== Equus caballus SLC1A5 (Amino acid transporter) [F7AIP7] ==

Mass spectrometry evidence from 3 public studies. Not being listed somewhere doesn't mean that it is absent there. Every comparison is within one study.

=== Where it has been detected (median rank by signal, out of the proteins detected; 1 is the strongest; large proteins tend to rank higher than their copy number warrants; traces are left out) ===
- myofibroblasts: rank 1400 of 3200 (1 study)
- deep digital flexor tendon: rank 1600 of 3900 (1 study)
- articular cartilage: rank 1500 of 3000 (1 study)
- superficial digital flexor tendon: rank 2000 of 4600 (1 study)

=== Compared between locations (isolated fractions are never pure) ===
- deep digital flexor tendon vs common digital extensor tendon [Equus caballus]: 3.5x higher (n=19)
- superficial digital flexor tendon vs common digital extensor tendon [Equus caballus]: 2.3x higher (n=19)